Plasma bile acids in intestinal Fgf15 knockout versus control mice after sleeve gastrectomy

Male mice lacking Fgf15 in the intestinal epithelium and control mice were fed a 60% high-fat diet and given a vertical sleeve gastrectomy, after which plasma bile acids were compared. Fgf15 is an ileal hormone that signals to the liver to limit bile acid synthesis, and its output rises after this surgery.

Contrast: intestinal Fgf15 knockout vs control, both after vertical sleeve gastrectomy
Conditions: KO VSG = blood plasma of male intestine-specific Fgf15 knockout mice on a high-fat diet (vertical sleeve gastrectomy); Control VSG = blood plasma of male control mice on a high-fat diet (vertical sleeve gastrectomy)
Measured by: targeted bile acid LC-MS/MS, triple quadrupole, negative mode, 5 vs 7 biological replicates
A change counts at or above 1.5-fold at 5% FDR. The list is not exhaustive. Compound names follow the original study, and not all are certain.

Of 24 compounds tested, 7 were higher and none lower in “KO VSG” than in “Control VSG”.

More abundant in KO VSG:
Taurocholic acid	17-fold
Glycocholic acid	10-fold
Cholic acid	7.4-fold
Chenodeoxycholic acid	4.4-fold
Deoxycholic acid	4.4-fold
Taurodeoxycholic acid	4.2-fold
Glycodeoxycholic acid	3.3-fold

Cholic acid and its taurine and glycine conjugates show the largest increases, joined by deoxycholic acid and its conjugates, which bacteria make from cholic acid. Chenodeoxycholic acid also rises.